Title: Glycine max CYP24, Peptidyl-prolyl cis-trans isomerase [C6SV97]

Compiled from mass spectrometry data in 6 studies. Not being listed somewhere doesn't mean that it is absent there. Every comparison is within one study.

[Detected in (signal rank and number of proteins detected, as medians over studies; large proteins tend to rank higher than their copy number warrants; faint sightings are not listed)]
radicle | no. 510 of 3100 (1 study)
root | no. 710 of 5500 (1 study)
seed | no. 730 of 3500 (1 study)
alternative protein food | no. 1400 of 4300 (1 study)
leaf | no. 1500 of 4500 (2 studies, 1100 to 1800)

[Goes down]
first trifoliate leaves of soybean (Williams 82) seedlings grown hydroponically | low phosphate vs high phosphate | 1.7x (n=3)